# Succinate dehydrogenase [ubiquinone] iron-sulfur subunit, mitochondrial (SDHB), Chlorocebus sabaeus

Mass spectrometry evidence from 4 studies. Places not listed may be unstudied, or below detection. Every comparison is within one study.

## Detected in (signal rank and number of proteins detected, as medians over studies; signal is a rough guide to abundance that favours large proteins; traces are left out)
• COS-7 cells  #570 of 7900 (1 study)
• Vero E6 cells (Chlorocebus sabaeus with Severe acute respiratory syndrome coronavirus 2)  #980 of 4400 (3 studies, 660 to 1700)
• Vero E6 cells  #1500 of 5100 (2 studies, 680 to 2300)